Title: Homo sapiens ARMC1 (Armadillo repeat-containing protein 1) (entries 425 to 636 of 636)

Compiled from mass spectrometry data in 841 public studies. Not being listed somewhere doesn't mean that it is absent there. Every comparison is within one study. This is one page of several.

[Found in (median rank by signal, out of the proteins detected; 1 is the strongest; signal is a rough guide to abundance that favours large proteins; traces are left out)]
H9 embryonic stem cells | rank 2700 of 4600 (1 study)
ovarian tumor | rank 3500 of 7300 (3 studies, 3300 to 3800)
PL-21 cells | rank 3100 of 5700 (1 study)
MDA-MB-231 cells | rank 3100 of 5900 (19 studies, middle half 2400 to 3500)
bone marrow mesenchymal stem cells | rank 3400 of 7100 (1 study)
HEK293T cells (Homo sapiens with Severe acute respiratory syndrome coronavirus 2) | rank 3000 of 5200 (1 study)
liver | rank 2900 of 4900 (14 studies, middle half 2500 to 3000)
peripheral blood mononuclear cells | rank 3200 of 6100 (4 studies, 2600 to 3500)
NBL-S cells | rank 2600 of 3900 (1 study)
peripheral blood leukemia cells | rank 3100 of 5600 (3 studies, 2900 to 3600)
HEK293 Flp-In cells | rank 3800 of 8400 (1 study)
KG-1a cells | rank 3200 of 6000 (1 study)
iPSC-derived astrocytes (Homo sapiens with JC polyomavirus) | rank 3600 of 7600 (1 study)
HFFF-TERT fibroblasts | rank 3400 of 6900 (2 studies, 3300 to 3500)
iPSC-derived microglia | rank 3400 of 6700 (2 studies, 3000 to 3800)
brain endothelial cells | rank 3800 of 8500 (1 study)
CD4+CCR6+ T cells | rank 2900 of 5000 (1 study)
WM239A cells | rank 3500 of 7200 (1 study)
Huh7 xenograft tumor (Homo sapiens with Mus musculus) | rank 2800 of 4400 (1 study)
NB4 cells | rank 3200 of 6000 (1 study)
pluripotent stem cell-derived neurons | rank 2700 of 4100 (1 study)
kidney tubules | rank 2900 of 5000 (1 study)
premotor cortex | rank 2500 of 3700 (1 study)
rectal cancer | rank 2600 of 4000 (1 study)
aortic endothelial cells | rank 3900 of 8600 (1 study)
JeKo-1 cells | rank 3100 of 5500 (1 study)
hTERT RPE-1 cells | rank 3700 of 7800 (2 studies, 2900 to 4500)
SKOV3-IP1 cells | rank 3300 of 6300 (1 study)
bone marrow mesenchymal stromal cells | rank 3200 of 5800 (1 study)
HPNE cells | rank 3000 of 4900 (1 study)
fibroblasts (Homo sapiens with Human betaherpesvirus 5) | rank 3500 of 6900 (1 study)
AsPC-1 cells | rank 3100 of 5300 (2 studies, 2300 to 3800)
A375R cells | rank 3200 of 5600 (1 study)
1321N1 cells | rank 4400 of 11000 (1 study)
lentoid bodies | rank 3900 of 8700 (1 study)
right atrial appendage | rank 2700 of 3900 (1 study)
A2780 cells | rank 3600 of 7300 (3 studies, 3000 to 4300)
osteoblasts | rank 3600 of 7100 (1 study)
naive T cells | rank 3100 of 5400 (1 study)
kidney organoids | rank 2800 of 4200 (1 study)
HFFF2 cells | rank 3500 of 6700 (1 study)
breast | rank 3700 of 7300 (1 study)
mature monocyte-derived dendritic cells (Homo sapiens with human herpesvirus 1) | rank 2600 of 3800 (1 study)
monocyte-derived mature dendritic cells (Homo sapiens with Human alphaherpesvirus 1) | rank 2700 of 3900 (1 study)
CD8+ CAR-T cells | rank 3400 of 6400 (1 study)
H441 cells | rank 3800 of 7700 (2 studies, 3600 to 4000)
urothelial cells | rank 3700 of 7500 (1 study)
limbal epithelial stem cells | rank 2700 of 4100 (1 study)
NCI-H1975 cells | rank 3800 of 7900 (1 study)
monocyte-derived macrophages | rank 3300 of 5800 (4 studies, 2400 to 4000)
liver endothelial cells | rank 3900 of 8400 (1 study)
SK-MEL-147 cells | rank 3800 of 8000 (1 study)
Flp-In T-REx 293 cells | rank 3900 of 8300 (1 study)
blood outgrowth endothelial cells | rank 3900 of 8300 (1 study)
synovial fibroblasts | rank 3400 of 6000 (1 study)
monocytes | rank 2700 of 3900 (1 study)
AGS cells | rank 3200 of 5300 (3 studies, 2500 to 4600)
D283 Med cells | rank 4300 of 9600 (1 study)
RC-K8 cells | rank 3900 of 7800 (1 study)
SNU-C5 cells (Homo sapiens with Escherichia coli) | rank 4200 of 9100 (1 study)
colon | rank 3300 of 5600 (2 studies, 2700 to 3900)
CD34+ hematopoietic stem/progenitor cells | rank 3700 of 7000 (1 study)
THP-1 macrophages (Homo sapiens with Vaccinia virus) | rank 3700 of 7200 (1 study)
PSN1 cells | rank 4100 of 8900 (1 study)
Huh7 cells (Homo sapiens with SARS coronavirus) | rank 3500 of 6500 (1 study)
granulosa cells | rank 3300 of 5700 (1 study)
BJ-5ta cells | rank 3500 of 6400 (1 study)
HUVEC-CS cells | rank 3400 of 5900 (1 study)
HFFF-TERT fibroblasts (Homo sapiens with Vaccinia virus) | rank 3700 of 6900 (2 studies)
GAMG cells | rank 3800 of 7400 (1 study)
A549-hACE2 cells | rank 3600 of 6700 (1 study)
THP-1 cells (Homo sapiens with Semliki Forest virus) | rank 3100 of 4900 (1 study)
T2 cells | rank 3100 of 4700 (1 study)
BLM cells | rank 3900 of 7700 (1 study)
lung microvascular endothelial cells | rank 3000 of 4600 (1 study)
LS180 cells | rank 4700 of 11000 (1 study)
A549-hACE2 cells (Homo sapiens with Severe acute respiratory syndrome coronavirus 2) | rank 3700 of 6700 (1 study)
cervical squamous cell carcinoma cells | rank 3600 of 6300 (1 study)
kidney endothelial cells | rank 4100 of 8500 (1 study)
LS1034 cells | rank 4000 of 7900 (1 study)
IGROV1 cells | rank 3200 of 5200 (1 study)
iPSC-derived myoblasts | rank 3400 of 5700 (1 study)
proximal tubular epithelial cells | rank 3600 of 6400 (1 study)
liver spheroids | rank 3500 of 5900 (1 study)
SU.86.86 cells | rank 4000 of 7900 (1 study)
cardiac endothelial cells | rank 4200 of 8400 (1 study)
iPSC-derived retinal pigment epithelium | rank 4000 of 7600 (1 study)
HBEC3-KT cells | rank 3100 of 4600 (1 study)
SNU-C5 cells | rank 4100 of 8000 (1 study)
lung endothelial cells | rank 4200 of 8500 (1 study)
carotid atherosclerotic plaque | rank 3100 of 4400 (1 study)
NALM-6 cells | rank 4100 of 8100 (1 study)
Burkitt lymphoma tumor | rank 3200 of 4900 (1 study)
SK-MEL-28 cells | rank 4800 of 11000 (1 study)
vertebra | rank 3500 of 5700 (1 study)
brain microvascular endothelial cells | rank 3400 of 5300 (3 studies, 3300 to 4700)
mesenchymal stem cells | rank 3800 of 6900 (2 studies, 3600 to 4100)
A549 cells (Homo sapiens with Human adenovirus C serotype 5) | rank 3500 of 5600 (1 study)
Panc 10.05 cells | rank 3400 of 5500 (1 study)
TIG-3 cells | rank 3800 of 6700 (1 study)
iPSC-derived endothelial cells | rank 3900 of 6700 (1 study)
ARPE-19 cells | rank 3800 of 6600 (2 studies, 3300 to 4300)
pelvis | rank 3500 of 5400 (1 study)
pericytes | rank 3800 of 6500 (1 study)
foreskin fibroblasts | rank 4100 of 7200 (1 study)
pericytes (Homo sapiens with Severe acute respiratory syndrome coronavirus 2) | rank 3900 of 6500 (1 study)
HPAC cells | rank 3800 of 6100 (1 study)
cancer cell lines | rank 4100 of 7300 (1 study)
Calu-3 cells (Homo sapiens with Severe acute respiratory syndrome coronavirus 2) | rank 4200 of 7500 (2 studies, 3900 to 4500)
pericytes (Homo sapiens with Human immunodeficiency virus 1 with Severe acute respiratory syndrome coronavirus 2) | rank 3900 of 6500 (1 study)
HFFF-TERT fibroblasts (Homo sapiens with Human betaherpesvirus 5) | rank 4100 of 7000 (2 studies, 3400 to 4800)
transplanted colon organoids | rank 4100 of 6700 (1 study)
NCI-H929 cells | rank 4600 of 8500 (1 study)
KBM-7 cells | rank 4400 of 7500 (1 study)
ovarian clear cell carcinoma cells | rank 4000 of 6100 (1 study)
Hep3B2.1-7 cells | rank 4200 of 6600 (1 study)
OCI-Ly1 cells | rank 4600 of 7900 (1 study)
SNU-423 cells | rank 4300 of 6600 (1 study)
embryoid bodies | rank 4500 of 7200 (1 study)
JJN-3 cells | rank 4900 of 8400 (1 study)
retinal pigment epithelium | rank 4600 of 7100 (1 study)
fibroblasts (Homo sapiens with Murine respirovirus) | rank 4800 of 7300 (1 study)
SaOS-2 cells | rank 4800 of 7000 (1 study)
valve interstitial cells | rank 5000 of 7600 (1 study)
KCNR cells | rank 5500 of 8700 (1 study)
cholangiocytes | rank 5200 of 7500 (1 study)
Mast97 cells | rank 5900 of 8700 (1 study)

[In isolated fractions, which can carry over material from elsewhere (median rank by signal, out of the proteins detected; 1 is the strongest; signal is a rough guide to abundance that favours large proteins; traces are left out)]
P493-6 cells, membranes | rank 380 of 2700 (1 study)
HEK293T cells, SEC61b-positive ER membrane vesicles | rank 310 of 1700 (1 study)
K562 cells, mitochondria | rank 450 of 3100 (1 study)
HCT116 cells, mitochondria | rank 440 of 2700 (1 study)
HEK293T cells, mitochondria | rank 680 of 2900 (1 study)
PC-3 cells, membranes | rank 1100 of 4600 (1 study)
SH-SY5Y cells, mitochondria | rank 880 of 3000 (1 study)
HEK293 cells, mitochondria | rank 1100 of 4200 (3 studies, 180 to 1400)
induced pluripotent stem cells, mitochondria-enriched membranes | rank 960 of 3300 (1 study)
U2OS cells, mitochondrial membranes | rank 1000 of 3600 (1 study)
naive pluripotent stem cells, chromatin | rank 1500 of 5600 (1 study)
cerebral cortex, synaptoneurosomes | rank 1600 of 5400 (1 study)
glioblastoma cells, mitochondria-associated membranes | rank 2000 of 7500 (1 study)
angular gyrus, sarkosyl-insoluble fraction | rank 2200 of 7500 (1 study)

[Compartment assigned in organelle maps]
mitochondrion | NCI-H1568 cells, NCI-H1975 cells, NCI-H2009 cells, NCI-H727 cells, Flp-In 293 cells, U2OS cells, HEK293 cells, THP-1 cells, iNeurons, A549 cells

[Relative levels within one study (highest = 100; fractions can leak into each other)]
HCC2157 cells 100, SUM185PE cells 73, BT-549 cells 65, MDA-MB-453 cells 63, down to MDA-MB-231 cells 45
SK-MEL-1 cells 100, A375 cells 95, SH-4 cells 82, G-361 cells 67, down to RPMI-7951 cells 43
TT cells 100, KYSE-270 cells 99, COR-L24 cells 81, SU.86.86 cells 45
white adipose tissue 100, adipocytes 51, stromal vascular fraction 40
SNU-182 cells 100, HepG2 cells 100, Huh7 cells 99, PH5CH hepatocytes 92, down to Hep3B cells 35
SW1990 cells 100, PANC-1 cells 62, Panc 10.05 cells 53, AsPC-1 cells 49, down to MIA PaCa-2 cells 43
SNU-182 cells 100, HepG2 cells 100, Huh7 cells 100, PH5CM-LTb1 cells 92, down to Hep3B cells 35
NCI-H1975 cells culture medium 100, NCI-H1437 cells culture medium 45, NCI-H23 cells culture medium 38
KURAMOCHI cells 100, NIH:OVCAR-3 cells 92, CaOV3 cells 90, JHOC-5 cells 73, down to IGROV1 cells 41
fractions of HEK293T cells: SEC61b-positive ER membrane vesicles 100, whole 36, microsomes 17

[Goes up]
gemcitabine (20 nM, 24 h) vs untreated, in human A375 melanoma cells: 1.8x (n=3)
adipogenic differentiation (14 days) vs undifferentiated, in human bone marrow-derived mesenchymal stromal cells expanded in culture: 2.5x (n=5)
directed maturation protocol vs serum-free protocol, in human pluripotent stem cell-derived cardiac organoids: 1.7x (n=4)
cortical organoids (IDMA medium) vs undifferentiated iPSCs, in 10-week cortical organoids differentiated from human induced pluripotent stem cells vs human induced pluripotent stem cells (UCLiOO017-A-1 line): 1.9x (n=3)
cortical organoids (BrainPhys medium) vs undifferentiated iPSCs, in 10-week cortical organoids differentiated from human induced pluripotent stem cells vs human induced pluripotent stem cells (UCLiOO017-A-1 line): 1.8x (n=3)
90 days of differentiation vs undifferentiated stem cells, in human neocortex-derived neuroepithelial stem cell cultures: 2.1x (n=3)
120 days of differentiation vs undifferentiated stem cells, in human neocortex-derived neuroepithelial stem cell cultures: 2.7x (n=2)
rosiglitazone vs solvent control, in adipocytes differentiated in culture from stromal vascular fraction cells of human subcutaneous adipose tissue: 1.9x (n=7)
MG132 vs untreated, in wild type, in cytosolic fraction of human HEK293 cells: 1.5x (n=3)
Ngn2-induced neurons (18 days) vs hiPSCs, in human hiPSC-derived Ngn2-induced neurons vs human hiPSCs: 2.1x (n=2)
day 60 vs day 5 of maturation, wild type, in human iPSC-derived cardiomyocytes: 2.7x (n=3)
day 10 of neuronal differentiation vs undifferentiated iPSCs, in human KOLF2.1J iPSCs differentiated into neurons in culture: 1.6x (n=5)
day 14 of neuronal differentiation vs undifferentiated iPSCs, in human KOLF2.1J iPSCs differentiated into neurons in culture: 2x (n=5)
day 21 of neuronal differentiation vs undifferentiated iPSCs, in human KOLF2.1J iPSCs differentiated into neurons in culture: 2x (n=5)
hepatocellular carcinoma vs intrahepatic cholangiocarcinoma on normal liver, in fresh-frozen tumour tissue from patients with liver or bile duct cancers: 1.5x (n=6)
3T3-L1A-derived extracellular vesicles (2 µg/ml, 48 h) vs untreated, in human MCF-7 breast cancer cells: 1.9x (n=9)
BCL2 inhibitor (72 h) vs DMSO, in human high-grade serous ovarian cancer cells: 1.6x (n=3)
MEK inhibitor (72 h) vs DMSO, in human high-grade serous ovarian cancer cells: 1.5x (n=3)
PMA-differentiated M0 macrophages vs undifferentiated THP-1 monocytes, in PMA-differentiated human THP-1 macrophages vs human THP-1 cells: 1.6x (n=3)

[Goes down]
EBV infection (4 days) vs uninfected, in primary B cells isolated from human peripheral blood and cultured: 1.6x (n=3)
EBV infection (7 days) vs uninfected, in primary B cells isolated from human peripheral blood and cultured: 1.5x (n=3)
EBV infection (14 days) vs uninfected, in primary B cells isolated from human peripheral blood and cultured: 1.6x (n=3)
EBV infection (28 days) vs uninfected, in primary B cells isolated from human peripheral blood and cultured: 1.5x (n=3)
prototypic OROV BeAn infection vs mock, in brain organoids derived from human induced pluripotent stem cells: 2x (n=3)
novel reassortant OROV infection vs mock, in brain organoids derived from human induced pluripotent stem cells: 1.7x (n=3)
neoplastic parenchyma vs histologically healthy acinar parenchyma, in microdissected parenchymal regions of pancreas from pancreatic ductal adenocarcinoma patients: 1.9x (n=9)
ATP5MG-tFT expression vs no fusion protein, in human HEK293 Flp-In T-REx cells: 1.6x (n=4)
HNF4A DNA-binding domain deletion vs wild type, at day 9, in hepatic progenitor cells (day 9 of differentiation) derived from human embryonic stem cells: 2x (n=4)
HNF4A DNA-binding domain deletion vs wild type, at day 16, in immature hepatocytes (day 16 of differentiation) derived from human embryonic stem cells: 1.6x (n=4)
day 4 of differentiation vs day 0 iPSCs, in human Ff-I01 iPSCs differentiated into hepatocyte-like cells in 2D culture: 1.4x (n=2)
day 7 of differentiation vs day 0 iPSCs, in human Ff-I01 iPSCs differentiated into hepatocyte-like cells in 2D culture: 1.4x (n=3)
chronic BRAF-inhibitor resistant vs parental, both DMSO-treated, in human K029A melanoma cells: 1.4x (n=3)
type B3 thymoma vs type A thymoma, in human thymus tissue: 1.9x (n=5)

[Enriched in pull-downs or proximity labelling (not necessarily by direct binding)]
FLAG-TOM20 pull-down vs control pull-down, in anti-FLAG pull-downs of mitochondria from human HEK293 Flp-In T-REx cells: 2.3x (n=4)
anti-TOMM20 antibody vs control IgG, in antibody-guided proximity-labeling pull-downs from human HEK293T cells: 5.1x (n=3)
TOMM22-FLAG pull-down vs empty vector pull-down, in anti-FLAG pull-downs from mitochondria of human HEK293T cells: 5.4x (n=4)
TOMM22-FLAG pull-down vs empty vector pull-down, both after tBu-PhoX crosslinking, in anti-FLAG pull-downs from mitochondria of human HEK293T cells: 14x (n=5)
AFG3L2-His pull-down vs cells without His-tagged bait, in anti-His pull-downs from human HEK293T Flp-In T-REx cells after DSP cross-linking and digitonin lysis: 3x (n=4)
AFG3L2 E408Q-His pull-down vs cells without His-tagged bait, in anti-His pull-downs from human HEK293T Flp-In T-REx cells after DSP cross-linking and digitonin lysis: 3.4x (n=4)
NS2A BioID vs negative control, in BioID proximity-labelled proteins from human T-REx HEK293 cells: 9x (n=3)
APEX2-ULK1-K46I vs APEX2 alone, both tethered to mitochondria, in APEX2 proximity-labelling streptavidin pull-downs from human U2OS Flp-In T-REx cells expressing mitochondria-anchored FRB-FIS1: 3.3x (n=3)

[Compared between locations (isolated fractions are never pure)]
membrane/organelle fraction vs cytosol, resting cells, in Homo sapiens CD4+ T cells: 2.1x higher (n=3)
nuclear fraction vs cytoplasmic fraction, in Homo sapiens HEK293F cells: 2x lower (n=4)
microsomes vs cell lysate, in human HEK293T cells expressing cleavable epitope-tagged SEC61b: 2.2x lower (n=3)
HUVECs vs iPSCs, in Homo sapiens: 2.9x lower (n=3)
KURAMOCHI vs OVSAHO cells, in Homo sapiens: 1.6x higher (n=6)
liver sinusoidal endothelial cells vs hepatocytes, in Homo sapiens: 2.6x lower (n=3)
nucleus vs cytosol, in human neural stem cells: 1.6x lower (n=4)
hSYN1::dTomato+ neurons vs SOX2::EGFP+ progenitors at day 60, in Homo sapiens: 1.5x higher (n=3)
hSYN1::dTomato+ neurons vs SOX2::EGFP+ progenitors at day 90, in Homo sapiens: 1.4x higher (n=3)
RKO cells vs iPSCs, in Homo sapiens: 1.5x higher (n=3)
whole adipose tissue vs stromal vascular fraction, in Homo sapiens: 2.4x higher (n=7)

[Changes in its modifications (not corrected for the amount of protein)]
S246 phosphorylation (Q9NVT9): cisplatin for 24 h vs untreated, V5 control cells, in human OVCAR5 ovarian cancer cells: 1.9x lower (n=4)
S246 phosphorylation (Q9NVT9): cisplatin for 24 h vs untreated, V5-CT45 cells, in human OVCAR5 ovarian cancer cells: 1.9x lower (n=4)
S246 phosphorylation (Q9NVT9): 8 days vs 0 min of differentiation, in human pluripotent stem cells differentiating into cerebral organoids: 1.4x lower (n=4)
S246 phosphorylation (Q9NVT9): 10 µM ALGERNON (72 h) vs untreated, in human U251 glioblastoma cells: 1.6x higher (n=4)
S260 phosphorylation (Q9NVT9): 10% serum (10 min) vs untreated, in human cardiac myocytes (HCM) in culture: 1.9x higher (n=4)
S260 phosphorylation (Q9NVT9): tamoxifen-resistant (TAMR) vs parental, both serum-starved and unstimulated, in human MCF7 breast cancer cells: 8.2x higher (n=3)
T137 phosphorylation (Q9NVT9): 10% serum (10 min) vs untreated, in human ML-1 cells: 1.6x lower (n=4)
T144 phosphorylation (Q9NVT9): 30 min anti-IgM stimulation vs unstimulated, both with DMSO solvent, in human BL-2 Burkitt lymphoma cells: 1.4x higher (n=2)